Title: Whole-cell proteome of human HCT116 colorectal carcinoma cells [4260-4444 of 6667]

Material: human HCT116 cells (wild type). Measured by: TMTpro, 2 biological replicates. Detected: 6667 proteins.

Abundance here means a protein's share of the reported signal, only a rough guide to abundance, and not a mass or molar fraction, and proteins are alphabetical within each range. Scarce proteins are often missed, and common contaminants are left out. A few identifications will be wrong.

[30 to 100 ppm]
  Alpha/beta hydrolase domain-containing protein 17A (ABHD17A) [Q96GS6]
  Abl interactor 1 (ABI1) [Q8IZP0]
  Costars family protein ABRACL (ABRACL) [Q9P1F3]
  Medium-chain acyl-CoA ligase ACSF2, mitochondrial (ACSF2) [Q96CM8]
  Acetyl-coenzyme A synthetase, cytoplasmic (ACSS2) [Q9NR19]
  Disintegrin and metalloproteinase domain-containing protein 10 (ADAM10) [O14672]
  ADP-dependent glucokinase (ADPGK) [Q9BRR6]
  RAC-beta serine/threonine-protein kinase (AKT2) [P31751]
  Ankyrin repeat domain-containing protein 13A (ANKRD13A) [Q8IZ07]
  Amyloid beta precursor protein binding family B member 2 (APBB2) [Q92870]
  Amyloid protein-binding protein 2 (APPBP2) [Q92624]
  ADP-ribosylation factor-related protein 1 (ARFRP1) [Q13795]
  Acid ceramidase (ASAH1) [Q13510]
  ASNSD1 upstream open reading frame protein (ASDURF) [L0R819]
  ATPase family AAA domain-containing protein 3B (ATAD3B) [Q5T9A4]
  Cyclic AMP-dependent transcription factor ATF-7 (ATF7) [P17544]
  V-type proton ATPase 116 kDa subunit a 2 (ATP6V0A2) [Q9Y487]
  Ataxin-3 (ATXN3) [P54252]
  Beta-1,4-galactosyltransferase 1 (B4GALT1) [P15291]
  Breakpoint cluster region protein (BCR) [P11274]
  D-beta-hydroxybutyrate dehydrogenase, mitochondrial (BDH1) [Q02338]
  Beclin-1 (BECN1) [Q14457]
  Lys-63-specific deubiquitinase BRCC36 (BRCC3) [P46736]
  Bromodomain-containing protein 7 (BRD7) [Q9NPI1]
  18S rRNA (guanine-N(7))-methyltransferase (BUD23) [O43709]
  Bombesin receptor-activated protein C6orf89 (C6orf89) [Q6UWU4]
  Capping protein, Arp2/3 and myosin-I linker protein 2 (CARMIL2) [Q6F5E8]
  Cell division cycle protein 20 homolog (CDC20) [Q12834]
  Cdc42 effector protein 4 (CDC42EP4) [Q9H3Q1]
  Centromere protein H (CENPH) [Q9H3R5]
  Centrosomal protein 43 (CEP43) [O95684]
  Chromodomain-helicase-DNA-binding protein 3 (CHD3) [Q12873]
  Serine/threonine-protein kinase Chk1 (CHEK1) [O14757]
  Cyclin-dependent kinase 2-interacting protein (CINP) [Q9BW66]
  Dual specificity protein kinase CLK1 (CLK1) [P49759]
  Bis(monoacylglycero)phosphate synthase CLN5 (CLN5) [O75503]
  CCR4-NOT transcription complex subunit 2 (CNOT2) [Q9NZN8]
  CCR4-NOT transcription complex subunit 6-like (CNOT6L) [Q96LI5]
  Cytochrome c oxidase assembly factor 1 homolog (COA1) [Q9GZY4]
  COMM domain-containing protein 5 (COMMD5) [Q9GZQ3]
  Cytochrome c oxidase assembly protein COX20, mitochondrial (COX20) [Q5RI15]
  CREB-regulated transcription coactivator 2 (CRTC2) [Q53ET0]
  Catenin alpha-2 (CTNNA2) [P26232]
  Disabled homolog 2 (DAB2) [P98082]
  DDB1- and CUL4-associated factor 16 (DCAF16) [Q9NXF7]
  DDB1- and CUL4-associated factor 7 (DCAF7) [P61962]
  Peroxisomal 2,4-dienoyl-CoA reductase [(3E)-enoyl-CoA-producing] (DECR2) [Q9NUI1]
  DENN domain-containing protein 1A (DENND1A) [Q8TEH3]
  Dynein axonemal heavy chain 10 (DNAH10) [Q8IVF4]
  DnaJ homolog subfamily C member 16 (DNAJC16) [Q9Y2G8]
  Dual specificity protein phosphatase 23 (DUSP23) [Q9BVJ7]
  Eukaryotic elongation factor 2 kinase (EEF2K) [O00418]
  Histone-lysine N-methyltransferase EHMT2 (EHMT2) [Q96KQ7]
  EGF domain-specific O-linked N-acetylglucosamine transferase (EOGT) [Q5NDL2]
  Band 4.1-like protein 5 (EPB41L5) [Q9HCM4]
  Epidermal growth factor receptor kinase substrate 8-like protein 1 (EPS8L1) [Q8TE68]
  Soluble lamin-associated protein of 75 kDa (FAM169A) [Q9Y6X4]
  Protein FAM83H (FAM83H) [Q6ZRV2]
  Fanconi anemia group G protein (FANCG) [O15287]
  E3 ubiquitin-protein ligase FANCL (FANCL) [Q9NW38]
  FERM, ARHGEF and pleckstrin domain-containing protein 2 (FARP2) [O94887]
  F-box DNA helicase 1 (FBH1) [Q8NFZ0]
  F-box/LRR-repeat protein 12 (FBXL12) [Q9NXK8]
  F-box/WD repeat-containing protein 11 (FBXW11) [Q9UKB1]
  Ferredoxin-2, mitochondrial (FDX2) [Q6P4F2]
  Formin-like protein 2 (FMNL2) [Q96PY5]
  Protein FRG1 (FRG1) [Q14331]
  Frizzled-6 (FZD6) [O60353]
  N-acetylgalactosamine kinase (GALK2) [Q01415]
  Geranylgeranyl pyrophosphate synthase (GGPS1) [O95749]
  Glycolipid transfer protein (GLTP) [Q9NZD2]
  Glucocorticoid modulatory element-binding protein 1 (GMEB1) [Q9Y692]
  Guanine nucleotide-binding protein subunit beta-like protein 1 (GNB1L) [Q9BYB4]
  Glucosamine 6-phosphate N-acetyltransferase (GNPNAT1) [Q96EK6]
  Golgi integral membrane protein 4 (GOLIM4) [O00461]
  G patch domain-containing protein 1 (GPATCH1) [Q9BRR8]
  Probable glutathione peroxidase 8 (GPX8) [Q8TED1]
  General transcription factor IIH subunit 4 (GTF2H4) [Q92759]
  Guanylate kinase (GUK1) [Q16774]
  Beta-glucuronidase (GUSB) [P08236]
  HAUS augmin-like complex subunit 2 (HAUS2) [Q9NVX0]
  Guanosine-3',5'-bis(diphosphate) 3'-pyrophosphohydrolase MESH1 (HDDC3) [Q8N4P3]
  Protein Hikeshi (HIKESHI) [Q53FT3]
  Heparan sulfate 2-O-sulfotransferase 1 (HS2ST1) [Q7LGA3]
  Hyccin (HYCC1) [Q9BYI3]
  Little elongation complex subunit 2 (ICE2) [Q659A1]
  Intraflagellar transport protein 80 homolog (IFT80) [Q9P2H3]
  Influenza virus NS1A-binding protein (IVNS1ABP) [Q9Y6Y0]
  Protein jagunal homolog 1 (JAGN1) [Q8N5M9]
  Lysine-specific demethylase 5B (KDM5B) [Q9UGL1]
  Alpha-ketoglutarate dehydrogenase component 4 (KGD4) [P82909]
  Histone-lysine N-methyltransferase 2C (KMT2C) [Q8NEZ4]
  Neural cell adhesion molecule L1 (L1CAM) [P32004]
  Leucine-rich repeat-containing protein 14 (LRRC14) [Q15048]
  Ensconsin (MAP7) [Q14244]
  Mitogen-activated protein kinase 13 (MAPK13) [O15264]
  Magnesium-dependent phosphatase 1 (MDP1) [Q86V88]
  Enoyl-[acyl-carrier-protein] reductase, mitochondrial (MECR) [Q9BV79]
  Mediator of RNA polymerase II transcription subunit 8 (MED8) [Q96G25]
  Menin (MEN1) [O00255]
  Mitotic interactor and substrate of PLK1 (MISP) [Q8IVT2]
  Large ribosomal subunit protein mL38 (MRPL38) [Q96DV4]
  Large ribosomal subunit protein mL66 (MRPS18A) [Q9NVS2]
  Mitochondrial ribosome-associated GTPase 1 (MTG1) [Q9BT17]
  ATP-dependent (S)-NAD(P)H-hydrate dehydratase (NAXD) [Q8IW45]
  NADH dehydrogenase [ubiquinone] iron-sulfur protein 5 (NDUFS5) [O43920]
  Nucleoside diphosphate kinase homolog 7 (NME7) [Q9Y5B8]
  Nuclear receptor subfamily 2 group C member 2 (NR2C2) [P49116]
  Nuclear respiratory factor 1 (NRF1) [Q16656]
  Protein N-terminal glutamine amidohydrolase (NTAQ1) [Q96HA8]
  OCIA domain-containing protein 1 (OCIAD1) [Q9NX40]
  Outer dense fiber protein 2 (ODF2) [Q5BJF6]
  Oxysterol-binding protein-related protein 2 (OSBPL2) [Q9H1P3]
  tRNA N6-adenosine threonylcarbamoyltransferase, mitochondrial (OSGEPL1) [Q9H4B0]
  Oxidation resistance protein 1 (OXR1) [Q8N573]
  Protein mono-ADP-ribosyltransferase PARP9 (PARP9) [Q8IXQ6]
  Pterin-4-alpha-carbinolamine dehydratase (PCBD1) [P61457]
  Protein-L-isoaspartate O-methyltransferase domain-containing protein 2 (PCMTD2) [Q9NV79]
  Retinal rod rhodopsin-sensitive cGMP 3',5'-cyclic phosphodiesterase subunit delta (PDE6D) [O43924]
  1-phosphatidylinositol 4,5-bisphosphate phosphodiesterase delta-3 (PLCD3) [Q8N3E9]
  Arginine/serine-rich protein PNISR (PNISR) [Q8TF01]
  Centrosomal protein POC5 (POC5) [Q8NA72]
  Protein O-glucosyltransferase 2 (POGLUT2) [Q6UW63]
  DNA polymerase epsilon subunit 3 (POLE3) [Q9NRF9]
  DNA polymerase subunit gamma-2 (POLG2) [Q9UHN1]
  Protein O-mannose kinase (POMK) [Q9H5K3]
  Protein phosphatase 1 regulatory subunit 12C (PPP1R12C) [Q9BZL4]
  5'-AMP-activated protein kinase subunit beta-1 (PRKAB1) [Q9Y478]
  Protein tyrosine phosphatase type IVA 2 (PTP4A2) [Q12974]
  KH domain-containing RNA-binding protein QKI (QKI) [Q96PU8]
  Ran-binding protein 10 (RANBP10) [Q6VN20]
  RNA-binding protein 7 (RBM7) [Q9Y580]
  E3 ubiquitin-protein ligase RNF113A (RNF113A) [O15541]
  RNA polymerase II-associated protein 1 (RPAP1) [Q9BWH6]
  RUN and FYVE domain-containing protein 2 (RUFY2) [Q8WXA3]
  Retinoic acid receptor RXR-alpha (RXRA) [P19793]
  Histone deacetylase complex subunit SAP130 (SAP130) [Q9H0E3]
  Epimerase family protein SDR39U1 (SDR39U1) [Q9NRG7]
  Protein transport protein Sec61 subunit beta (SEC61B) [P60468]
  Serpin B8 (SERPINB8) [P50452]
  Histone RNA hairpin-binding protein (SLBP) [Q14493]
  Mitochondrial glutathione transporter SLC25A40 (SLC25A40) [Q8TBP6]
  Equilibrative nucleoside transporter 1 (SLC29A1) [Q99808]
  Metal cation symporter ZIP14 (SLC39A14) [Q15043]
  Cystine/glutamate transporter (SLC7A11) [Q9UPY5]
  Sarcolemmal membrane-associated protein (SLMAP) [Q14BN4]
  SWI/SNF-related matrix-associated actin-dependent regulator of chromatin subfamily D member 1 (SMARCD1) [Q96GM5]
  N-lysine methyltransferase SMYD2 (SMYD2) [Q9NRG4]
  Sterol O-acyltransferase 1 (SOAT1) [P35610]
  Transcription factor Sp3 (SP3) [Q02447]
  Kunitz-type protease inhibitor 2 (SPINT2) [O43291]
  Transcriptional adapter 3 (TADA3) [O75528]
  Tax1-binding protein 3 (TAX1BP3) [O14907]
  Transcription factor 20 (TCF20) [Q9UGU0]
  T-complex protein 11-like protein 1 (TCP11L1) [Q9NUJ3]
  Mitochondrial import inner membrane translocase subunit Tim9 (TIMM9) [Q9Y5J7]
  Talin-2 (TLN2) [Q9Y4G6]
  Bax inhibitor 1 (TMBIM6) [P55061]
  Protein TMED8 (TMED8) [Q6PL24]
  Transmembrane protein 120A (TMEM120A) [Q9BXJ8]
  Protein kish-A (TMEM167A) [Q8TBQ9]
  Mechanosensitive cation channel TMEM63B (TMEM63B) [Q5T3F8]
  Tumor necrosis factor receptor superfamily member 6B (TNFRSF6B) [O95407]
  Target of EGR1 protein 1 (TOE1) [Q96GM8]
  Torsin-1A (TOR1A) [O14656]
  Torsin-1A-interacting protein 2 (TOR1AIP2) [Q8NFQ8]
  Apoptosis-stimulating of p53 protein 2 (TP53BP2) [Q13625]
  EKC/KEOPS complex subunit TPRKB (TPRKB) [Q9Y3C4]
  Translocating chain-associated membrane protein 2 (TRAM2) [Q15035]
  Trafficking protein particle complex subunit 9 (TRAPPC9) [Q96Q05]
  Tripartite motif-containing protein 5 (TRIM5) [Q9C035]
  tRNA dimethylallyltransferase (TRIT1) [Q9H3H1]
  Tetratricopeptide repeat protein 7B (TTC7B) [Q86TV6]
  Tubulin beta-3 chain (TUBB3) [Q13509]
  Gamma-tubulin complex component 4 (TUBGCP4) [Q9UGJ1]
  Gamma-tubulin complex component 6 (TUBGCP6) [Q96RT7]
  Serine/threonine-protein kinase ULK3 (ULK3) [Q6PHR2]
  Vesicle transport protein USE1 (USE1) [Q9NZ43]
  Guanine nucleotide exchange factor VAV3 (VAV3) [Q9UKW4]
  Telomerase Cajal body protein 1 (WRAP53) [Q9BUR4]
  Zinc finger CCCH domain-containing protein 7A (ZC3H7A) [Q8IWR0]
  Protein zer-1 homolog (ZER1) [Q7Z7L7]
  Zinc finger protein 318 (ZNF318) [Q5VUA4]
  Zinc finger protein 346 (ZNF346) [Q9UL40]
  Protein zyg-11 homolog B (ZYG11B) [Q9C0D3]